## Small molecules and lipids in blood plasma of pregnant women who delivered at term, negative-mode LC-MS

Blood plasma was taken from pregnant women in a Puerto Rico pregnancy cohort. All of these women went on to deliver at term, and they are the controls in a study of preterm birth and environmental chemical exposure, including phthalates. The samples were analysed by untargeted reversed-phase liquid chromatography–mass spectrometry in negative ion mode, which favours acids such as free fatty acids, bile acids and organic acids.

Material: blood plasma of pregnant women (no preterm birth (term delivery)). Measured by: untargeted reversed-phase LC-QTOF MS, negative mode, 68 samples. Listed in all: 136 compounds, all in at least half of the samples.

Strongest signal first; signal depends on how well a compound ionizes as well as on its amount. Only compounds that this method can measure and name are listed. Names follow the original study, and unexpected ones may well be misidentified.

rank,name
1,SM 34:1;O2
2,Oleic acid
3,Dehydroepiandrosterone sulfate
4,Linoleic acid
5,Palmitic acid
6,Phenylalanine
7,SM 32:1;O2
8,Stearic acid
9,3-Methyl-2-oxovaleric acid
10,cis-Aconitic acid
11,Arachidonic acid
12,Citramalic acid
13,Hydrocortisone
14,Hippuric acid
15,LPC 16:1
16,Succinic acid
17,FA 5:0;O
18,Palmitoleic acid
19,alpha-Linolenic acid
20,Docosahexaenoic acid
21,Uridine
22,Tricarballylic acid
23,Glycocholic acid
24,LPE 18:2
25,SM 32:2;O2
26,Urocanic acid
27,trans-Aconitic acid
28,Methylmalonic acid
29,FA 20:4
30,DG 34:3
31,Pyruvic acid
32,Cer 42:2;O2
33,Deoxycholic acid
34,Theophylline
35,FA 20:3
36,Hyodeoxycholic acid
37,Itaconic acid
38,Cer 34:0;O2
39,Suberic acid
40,FA 20:2
41,Cortisone
42,FA 14:0
43,FA 18:0;O
44,Hydroxyphenyllactic acid
45,FA 22:4
46,Hydroxyproline
47,PC 18:0_16:0
48,Citraconic acid
49,Cer 40:1;O2
50,FA 22:5
51,Eicosenoic acid
52,DG 40:8
53,Protocatechuic acid
54,Vanillylmandelic acid
55,LPE 18:0
56,Cer 32:1;O2
57,IDP
58,FA 14:0;O
59,FA 10:0;O
60,Heptadecanoic acid
61,3-(2-Hydroxyphenyl)propanoic acid
62,FA 20:5
63,Tetracosanoic acid
64,FA 17:1
65,Cer 41:2;O2
66,FA 16:0;O
67,FA 6:0;O
68,Indoleacetic acid
69,Cholic acid
70,Dehydroascorbic acid
71,Xanthine
72,SM 32:0;O2
73,Arachidic acid
74,4-Hydroxybenzoic acid
75,FA 25:0;O
76,Adipic acid
77,FA 26:0;O
78,SM 35:1;O2
79,FA 18:1;O
80,1-Methylxanthine
81,Nervonic acid
82,FA 19:1
83,FA 26:0
84,Pantothenic acid
85,MG 18:2
86,FA 15:0
87,Hexacosanoic acid
88,SM 33:1;O2
89,Phenol
90,Cortisol
91,Lanthionine
92,Pyrocatechol
93,FA 14:1;O
94,FA 12:0
95,Behenic acid
96,FA 24:5
97,Oleoyl glycine
98,FA 20:0
99,FA 26:1
100,FA 11:1
101,FA 24:0;O
102,Erucic acid
103,DG 36:6
104,FA 12:0;O
105,Paracetamol sulfate
106,Ribose 5-phosphate
107,FA 24:2
108,FA 7:0;O
109,FA 14:1
110,FA 15:0;O
111,FA 16:3
112,FA 14:2
113,Tricosanoic acid
114,FA 16:0
115,FA 9:0;O
116,Malonic acid
117,FA 16:2
118,Myristoleic acid
119,Ferulic acid
120,FA 19:0
121,FA 22:2
122,N-Acetylphenylalanine
123,FA 26:2
124,FA 23:0;O
125,FA 24:6
126,Pimelic acid
127,FA 17:0
128,FA 26:5
129,FA 26:4
130,FA 9:0
131,N-Acetylleucine
132,FA 24:0
133,FA 18:1
134,Tridecanoic acid
135,FA 18:4
136,DG 34:5

Sphingomyelin 34:1 leads the list, followed by abundant free fatty acids such as oleic, linoleic, palmitic and stearic acid. Dehydroepiandrosterone sulfate ranks high, consistent with pregnancy, when fetal and maternal adrenal DHEA-S feeds placental estrogen synthesis. A drug metabolite also appears: paracetamol sulfate from the painkiller.